## Gallus gallus Uncharacterized protein (TKT)

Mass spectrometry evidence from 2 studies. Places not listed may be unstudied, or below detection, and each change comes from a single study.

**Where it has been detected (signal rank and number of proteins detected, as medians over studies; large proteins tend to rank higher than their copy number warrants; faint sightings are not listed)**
DT40 cells  #60 of 6100 (1 study)
liver  #35 of 1200 (1 study)
skeletal muscle  #170 of 1000 (1 study)